# Macaca mulatta AGRN (Agrin)

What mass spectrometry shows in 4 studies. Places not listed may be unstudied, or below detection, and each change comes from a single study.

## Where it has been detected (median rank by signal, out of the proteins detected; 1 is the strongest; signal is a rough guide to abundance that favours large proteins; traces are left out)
  lung — #370 of 6200 (1 study)
  cerebrospinal fluid — #230 of 750 (1 study)
  pituitary gland — #840 of 7200 (1 study)
  thyroid gland — #760 of 5000 (1 study)
  seminal plasma — #460 of 1600 (1 study)
  fallopian tube — #940 of 6400 (1 study)
  kidney — #990 of 5900 (1 study)
  supramarginal gyrus — #1800 of 6200 (1 study)
  adrenal gland — #2000 of 7100 (1 study)
  femoral artery — #1400 of 3500 (1 study)
  frontal pole — #1900 of 6000 (1 study)
  uterus — #1800 of 4800 (1 study)
  superior temporal gyrus — #2100 of 6000 (1 study)
  hypothalamus — #2100 of 6100 (1 study)
  hippocampus — #2100 of 5800 (1 study)
  facial skin — #1700 of 3400 (1 study)
  pancreas — #2200 of 5300 (1 study)
  ovary — #2100 of 4400 (1 study)
  heart — #1900 of 3300 (1 study)
  stomach — #2800 of 6600 (1 study)
  femoral vein — #2000 of 3300 (1 study)
  cecum — #2800 of 6500 (1 study)
  skin of back — #2800 of 5300 (1 study)
  duodenum — #3000 of 5900 (1 study)
  aortic arch — #3000 of 4800 (1 study)
  carotid artery — #3000 of 4500 (1 study)
  ileocecum — #3400 of 5300 (1 study)
  thymus — #4300 of 6800 (1 study)

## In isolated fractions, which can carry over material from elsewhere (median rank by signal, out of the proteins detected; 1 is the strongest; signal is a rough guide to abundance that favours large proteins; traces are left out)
  amniotic fluid, depleted of abundant proteins — #370 of 1300 (1 study)

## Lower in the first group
  albumin-depleted amniotic fluid from pregnant rhesus macaques | gestation day 135 vs day 85 | 1.7x (n=7)